Top1mt (DNA topoisomerase I, mitochondrial) in Rattus norvegicus

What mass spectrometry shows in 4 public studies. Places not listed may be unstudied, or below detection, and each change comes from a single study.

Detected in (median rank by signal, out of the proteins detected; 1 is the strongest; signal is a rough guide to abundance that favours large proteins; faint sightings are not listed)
  PC12 cells: rank 820 of 3600 (1 study)
  submandibular gland: rank 2300 of 4700 (1 study)
  bone marrow mesenchymal stromal cells: rank 3500 of 7300 (1 study)
  heart: rank 4500 of 6700 (1 study)